== V5H0R1 (Putative ml domain protein), Ixodes ricinus ==

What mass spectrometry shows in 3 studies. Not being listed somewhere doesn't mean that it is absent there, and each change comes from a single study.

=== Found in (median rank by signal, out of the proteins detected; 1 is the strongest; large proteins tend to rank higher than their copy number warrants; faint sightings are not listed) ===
• hemocytes; #15 of 220 (1 study)
• midgut; #18 of 310 (2 studies, 3 to 33)

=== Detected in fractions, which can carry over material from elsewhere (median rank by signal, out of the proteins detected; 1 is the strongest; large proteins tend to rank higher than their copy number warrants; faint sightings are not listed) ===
• hemolymph plasma, blood plasma; #20 of 310 (1 study)